## Large ribosomal subunit protein uL24 (rplX) in Francisella tularensis

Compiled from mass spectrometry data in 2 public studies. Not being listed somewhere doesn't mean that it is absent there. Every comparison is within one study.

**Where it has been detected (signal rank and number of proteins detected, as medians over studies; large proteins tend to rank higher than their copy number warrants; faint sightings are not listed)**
* cultured cells  no. 140 of 1300 (1 study)

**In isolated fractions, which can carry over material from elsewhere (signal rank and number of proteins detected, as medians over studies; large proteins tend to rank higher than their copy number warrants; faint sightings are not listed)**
* cultured cells, membranes  no. 52 of 1100 (1 study)

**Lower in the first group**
* membrane-enriched fraction of Francisella tularensis subsp. novicida U112 cultures | lpxD1 null mutant vs wild type, both at 21 °C | 1.5-fold (n=3)